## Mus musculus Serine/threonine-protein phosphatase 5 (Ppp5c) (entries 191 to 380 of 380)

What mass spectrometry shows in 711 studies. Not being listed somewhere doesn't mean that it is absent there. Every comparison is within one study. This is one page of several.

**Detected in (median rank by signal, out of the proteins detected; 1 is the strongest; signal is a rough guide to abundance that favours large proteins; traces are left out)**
- pancreatic islets: #2000 of 7200 (4 studies, 1000 to 2200)
- natural killer cells: #1600 of 4600 (2 studies, 1600 to 1700)
- brain endothelial cells: #1600 of 4300 (5 studies, 1200 to 1900)
- calvarial osteoblasts: #1700 of 4800 (1 study)
- AML12 cells: #1500 of 4100 (3 studies, 1500 to 1900)
- tibialis anterior muscle: #1100 of 2000 (3 studies, 770 to 2000)
- cecum: #1600 of 4200 (1 study)
- C2C12 myotubes: #1500 of 3600 (3 studies, 1300 to 4400)
- thymus: #2200 of 7800 (3 studies, 880 to 2400)
- embryonic fibroblasts: #1900 of 6400 (21 studies, middle half 1700 to 2400)
- late 1-cell embryo: #1800 of 5200 (2 studies, 1500 to 2000)
- muscle-tendon junction: #1400 of 3400 (1 study)
- submandibular gland: #1500 of 3900 (1 study)
- naive CD4+ T cells: #1500 of 3800 (3 studies, 1200 to 1900)
- pre-B cells: #1400 of 3000 (2 studies, 1100 to 1600)
- C2C12 cells: #1900 of 6100 (2 studies, 1800 to 2000)
- γδT17 cells: #1900 of 6100 (1 study)
- preosteoclasts: #1800 of 5600 (1 study)
- right atrium: #1800 of 5500 (2 studies, 1400 to 2300)
- splenic red pulp macrophages: #2000 of 6400 (1 study)
- gastrocnemius muscle: #1400 of 3100 (6 studies, 930 to 1800)
- pluripotent stem cells: #2100 of 7000 (1 study)
- pancreatic cancer cells: #2100 of 7100 (1 study)
- bone marrow neutrophils: #1600 of 4000 (3 studies, 1100 to 2400)
- pancreas: #2200 of 7400 (2 studies, 1700 to 2700)
- BMA3.1A7 cells: #1900 of 5500 (1 study)
- colon: #1600 of 3700 (10 studies, middle half 1400 to 1700)
- macrophages: #1900 of 5500 (2 studies, 1700 to 2100)
- CT26 cells: #1200 of 2100 (1 study)
- quadriceps muscle: #1500 of 3100 (3 studies, 1000 to 1700)
- sciatic nerve: #2000 of 5500 (6 studies, 720 to 2600)
- adipose tissue: #2200 of 6500 (1 study)
- flexor digitorum brevis muscle: #1100 of 1700 (1 study)
- hippocampal slice culture: #1100 of 1700 (1 study)
- embryonic cerebral cortex: #2100 of 6200 (2 studies, 1900 to 2300)
- cardiac outflow tract: #2100 of 6200 (1 study)
- liver: #1900 of 5200 (72 studies, middle half 1500 to 2400)
- intestinal organoids: #2000 of 5300 (2 studies, 1900 to 2100)
- hematopoietic progenitor cells: #2200 of 6600 (1 study)
- Hoxb8 progenitor cells: #1900 of 4800 (1 study)
- small intestine epithelium: #1800 of 4200 (2 studies, 1400 to 2200)
- blastocyst: #1800 of 4300 (4 studies, 1000 to 2400)
- colon (Mus musculus with Citrobacter rodentium): #1900 of 4700 (1 study)
- reprogrammed hepatocytes: #1700 of 3800 (1 study)
- glomeruli: #2800 of 9700 (1 study)
- spleen T cells: #1600 of 3300 (1 study)
- calvaria: #1900 of 4600 (1 study)
- aorta: #1900 of 4400 (3 studies, 1800 to 3000)
- paw skin: #2400 of 6900 (2 studies, 2200 to 2500)
- bone marrow-derived macrophages (Mus musculus with Mycobacterium avium): #1300 of 2100 (1 study)
- kidney tubules: #2200 of 6100 (2 studies, 2100 to 2300)
- lineage-negative bone marrow cells: #1800 of 4000 (1 study)
- fibroblasts: #2300 of 6400 (2 studies, 2100 to 2500)
- peritoneal mast cells: #2000 of 4700 (1 study)
- lung tumor-derived cells: #1200 of 1800 (1 study)
- bone marrow-derived dendritic cells: #1700 of 3200 (1 study)
- mast cells: #2400 of 6600 (1 study)
- primary myoblasts: #2200 of 5000 (2 studies, 1800 to 2500)
- mixed forebrain culture: #1800 of 3300 (1 study)
- peritoneal macrophages: #2500 of 6800 (1 study)
- forearm bone: #2500 of 6400 (1 study)
- small cell lung cancer cells: #2400 of 5700 (1 study)
- cortical thymic epithelial cells: #1700 of 2900 (1 study)
- glomerular endothelial cells: #2000 of 4000 (1 study)
- marginal zone B cells: #2200 of 4900 (1 study)
- splenic marginal zone B cells: #2200 of 4900 (1 study)
- pelvis: #2400 of 6100 (1 study)
- peritoneal exudate cells: #2200 of 4700 (1 study)
- Y1 cells: #1800 of 3400 (1 study)
- large intestine: #2700 of 7300 (1 study)
- forebrain excitatory neurons: #2200 of 4700 (1 study)
- stomach: #2800 of 7700 (3 studies, 1800 to 3200)
- gonadal white adipocytes: #2900 of 7600 (1 study)
- hepatocytes: #2900 of 7600 (3 studies, 1200 to 4800)
- femur: #2600 of 6200 (1 study)
- bone marrow monocytes: #2100 of 4100 (1 study)
- saliva: #1700 of 2700 (1 study)
- alveolar macrophages: #2100 of 4000 (1 study)
- blood plasma: #1700 of 2400 (1 study)
- aortic root: #1700 of 2400 (1 study)
- bone marrow-derived dendritic cells (Mus musculus with Murine coronavirus): #1700 of 2600 (1 study)
- kidney medullary cells: #2200 of 4200 (1 study)
- cortical GFP-negative cells: #2200 of 3900 (2 studies, 1700 to 2600)
- blood myeloid cells: #2700 of 6000 (1 study)
- bone marrow: #2800 of 6200 (3 studies, 1200 to 2800)
- Hoxb8-derived neutrophils: #2200 of 3900 (1 study)
- hepatoma cells: #3400 of 8600 (1 study)
- 3T3-L1 adipocytes: #2000 of 3000 (1 study)
- ovary: #3200 of 6900 (2 studies, 2300 to 4000)
- circle of Willis: #2400 of 4000 (1 study)
- gonadal adipose tissue: #3100 of 6400 (1 study)
- tendon: #2300 of 3600 (1 study)
- mIMCD-3 cells: #2800 of 5100 (2 studies, 1800 to 3800)
- colon epithelium (Mus musculus with Citrobacter rodentium): #3100 of 6300 (1 study)
- gastric epithelial cells: #2600 of 4400 (1 study)
- subcutaneous white adipose tissue: #3100 of 6100 (3 studies)
- kidney glomerulus: #3800 of 8800 (1 study)
- inhibitory forebrain neurons: #2500 of 3800 (1 study)
- pancreatic epithelial cells: #3000 of 5400 (1 study)
- MIN6 cells: #3200 of 5600 (2 studies, 930 to 5400)
- MEF cells: #3500 of 5100 (1 study)
- glomerulus: #3900 of 6100 (3 studies, 2100 to 4200)

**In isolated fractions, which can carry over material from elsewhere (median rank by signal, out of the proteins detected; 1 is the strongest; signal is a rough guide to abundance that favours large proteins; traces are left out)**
- pluripotent stem cells, chromatin: #410 of 5600 (1 study)
- MIN6 cells, culture medium: #200 of 1100 (1 study)
- hippocampus, cytosol: #580 of 7800 (1 study)
- cerebral cortex, cytosol: #620 of 8200 (1 study)
- cerebral cortex, synaptoneurosomes: #700 of 8600 (1 study)
- heart left ventricle, soluble fraction: #600 of 3800 (1 study)
- gastrocnemius muscle, soluble fraction: #690 of 4300 (1 study)
- embryonic stem cells, chromatin: #1000 of 7900 (1 study)
- cerebral cortex, synaptosomes: #910 of 6400 (2 studies, 690 to 1100)
- hippocampus, synaptosomes: #990 of 6400 (2 studies, 680 to 1300)
- spinal cord, insoluble fraction: #800 of 3800 (1 study)
- cancer-associated fibroblasts, culture medium: #770 of 3400 (1 study)
- liver, post-nuclear supernatant: #860 of 3800 (1 study)
- retina photoreceptor segments, photoreceptor segments: #780 of 3000 (1 study)
- striatum, synaptosomes: #1200 of 7800 (1 study)
- brain microvessels, microvascular fragments: #1400 of 9100 (1 study)
- cortical neuron neurites, neurites: #1000 of 4500 (1 study)
- stem cells, chromatin: #1000 of 4600 (1 study)
- bone marrow neutrophils, neutrophil extracellular traps (Mus musculus with SFTS virus): #1000 of 4200 (1 study)
- synaptosomes: #850 of 3000 (1 study)
- MH-S cells, extracellular vesicles: #1000 of 4300 (1 study)
- embryonic stem cells, cytosol: #940 of 3300 (1 study)
- retina outer nuclear layer, outer nuclear layer: #920 of 3200 (1 study)
- brain, synaptoneurosomes: #1100 of 4300 (1 study)
- brain, membranes: #1200 of 4600 (1 study)
- bone marrow, cytoplasm: #1600 of 7300 (1 study)
- C2C12 cells, cytoplasm: #1600 of 6900 (1 study)
- liver, cytoplasm: #1500 of 6600 (1 study)
- cortical neuron soma, soma: #1400 of 5800 (1 study)
- mesothelial cells, cytosol: #1300 of 4200 (1 study)
- small intestinal epithelial cells, cytosol: #1400 of 4900 (1 study)
- bone marrow neutrophils, neutrophil extracellular traps: #1300 of 4600 (1 study)

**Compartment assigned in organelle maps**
- cytosol: E14TG2a cells
- actin-binding proteins: cortical neurons
- cytoplasm: liver

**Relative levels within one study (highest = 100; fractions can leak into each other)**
- glomerular endothelial cells 100, mesangial cells 49, podocytes 28
- brain 100, kidney 42, liver 36
- thymus 100, spleen 76, lung 7
- brain 100, kidney 53, liver 51
- brain 100, heart 93, skeletal muscle 77, small intestine 62, down to liver 30
- dorsal spinal cord 100, sciatic nerve 49, dorsal root ganglion 49, paw skin 38
- fractions of neural stem cells: cytosol 100, whole 46, nucleus 7
- fractions of 4T1 cells: 2800 g pellet 100, large extracellular vesicles 80, motile vesicles 60, blebbisomes 43, down to small extracellular vesicles 41

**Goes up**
- secreted proteins in concentrated culture supernatant of mouse 9091 pancreatic cancer cells | trametinib plus nintedanib (3 days) vs untreated | 1.7× (n=3)
- B cells purified from lymph nodes of adult C57BL/6 mice | anti-IgM (40 h) vs naive | 1.9× (n=3)
- B cells purified from lymph nodes of adult C57BL/6 mice | anti-IgM + anti-CD40 (40 h) vs naive | 2.1× (n=3)
- B cells purified from lymph nodes of adult C57BL/6 mice | anti-IgM + anti-CD40 + IL-4 (40 h) vs naive | 1.8× (n=3)
- single pre-implantation mouse embryos | FOXO inhibitor vs none, both under mTOR inhibitor for 5 days | 1.6× (n=4)
- brain of C57BL/6J mice | 4 weeks vs 1 week of age | 1.6× (n=9)
- CD8+ T cells from wild-type mice | CD3/CD28 stimulation for 48 h vs not stimulated, Foxk1 knockout | 2× (n=4)
- mouse embryonic fibroblasts and early iPSC colonies during reprogramming with Yamanaka factors | day 3 vs day 0 of reprogramming, wild-type | 2.3× (n=3)
- immortalized mouse macrophages (wild type) | LPS (24 h) vs untreated | 1.6× (n=3)
- SILAC heavy-labelled mouse MIN6 insulinoma cells | obese-mouse adipocyte EVs (ultracentrifugation) vs vehicle | 1.6× (n=4)
- sorted male germ cells from mouse testis | early pachytene vs zygotene spermatocytes | 1.8× (n=3)

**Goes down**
- blastocysts from C57BL/6J female x PWK/PhJ male mice, cultured in vitro from 8-cell embryos vs full-grown oocytes of C57BL/6J female mice | blastocyst vs full-grown oocyte | 2.3× (n=2)
- EpCAM+ colonic epithelial cells sorted from distal colon of C57BL/6 mice | wild-type C. rodentium-attached cells (6 dpi) vs uninfected | 2.5× (n=3)
- EpCAM+ colonic epithelial cells sorted from distal colon of C57BL/6 mice | CRM12 C. rodentium-attached cells (6 dpi) vs uninfected | 2.4× (n=3)
- EpCAM+ colonic epithelial cells sorted from distal colon of C57BL/6 mice | C. rodentium-attached vs non-attached cells, CRM12 infection at 6 dpi | 1.5× (n=3)
- mouse embryonic fibroblasts and early iPSC colonies during reprogramming with Yamanaka factors | CYLD-deficient vs wild-type, day 3 of reprogramming | 2.6× (n=3)
- mouse embryonic fibroblasts and early iPSC colonies during reprogramming with Yamanaka factors | CYLD-deficient vs wild-type, day 4 of reprogramming | 2× (n=3)
- gastrocnemius muscle of adult male mice | COX10 knockout vs wild type | 1.5× (n=3)
- intestinal epithelial cells isolated from the colon of mice | wild-type Citrobacter rodentium infection vs uninfected | 1.5× (n=2)
- liver of BALB/c nude mice | SEKI melanoma xenograft cachexia vs tumour-free controls, females | 1.3× (n=2)
- synaptic membrane fraction from striatum of mice | glutamatergic neuron-specific Fbxo7 knockout vs wild type | 1.5× (n=3)
- testis of 11-month-old male mice | human aromatase overexpression (AROM+) vs wild type | 1.7× (n=3)
- testes of adult mice | Mov10l1 conditional knockout vs littermate control | 1.6× (n=5)
- testis of six-week-old male C57 mice | NHWD870 (4 mg/kg, 3 weeks) vs untreated | 1.4× (n=3)

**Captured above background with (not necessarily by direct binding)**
- BioID streptavidin pull-downs from cultured mouse cortical neurons | PPP5C BioID pull-down vs luciferase BioID control | 5.4× (n=3)
- affinity pull-downs from cultured mouse cells | wild-type bait pull-down vs control pull-down | 8.5× (n=3)
- microcystin-LR bead pull-downs from mouse embryonic fibroblasts | microcystin-LR beads vs empty beads, double knockout cells | 11× (n=3)
- anti-HA lysosome immunoprecipitates from mouse Neuro-2a neuroblastoma cells | TMEM192-3xHA anti-HA LysoIP vs untagged background, cells without human APOE | 3600× (n=3)

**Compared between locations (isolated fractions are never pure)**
- extracellular vesicles from mouse 4T1 breast cancer cells | MoVes vs small EVs | 1.6× higher (n=3)
- extracellular vesicles from mouse 4T1 breast cancer cells | MoVes vs large EVs | 1.5× lower (n=3)
- Mus musculus | brain capillary fraction vs whole brain lysate | 5.7× lower (n=4)
- Mus musculus | isolated brain endothelial cells vs full brain tissue | 2.4× lower (n=4)
- Mus musculus | dorsal spinal cord vs dorsal root ganglia | 2.1× higher (n=6)
- Mus musculus | kidney vs brain | 2.4× lower (n=2)
- Mus musculus | kidney vs brain | 1.9× lower (n=2)
- Mus musculus | liver vs brain | 2.8× lower (n=2)
- Mus musculus | liver vs brain | 2× lower (n=2)
- Mus musculus nuclear extract | lung vs liver, ZT7 | 3× higher (n=3)
- Mus musculus | mesangial cells vs endothelial cells | 2× lower (n=5)
- mouse neural stem cells | nucleus vs whole cell input | 6.6× lower (n=4)
- mouse neural stem cells | nucleus vs cytosol | 14× lower (n=4)
- Mus musculus | pDC vs cDC2 | 1.6× higher (n=4)
- Mus musculus | podocytes vs endothelial cells | 3.6× lower (n=5)
- Mus musculus T-cell blasts | TIS vs parental cell lysate | 1.8× lower (n=3)

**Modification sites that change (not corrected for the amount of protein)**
- Y44 phosphotyrosine (Q60676): mouse NMuMG mammary epithelial cells stably expressing the indicated construct | Fgfr2 lacking exon 18 vs full-length Fgfr2 | 3.2× higher (n=3)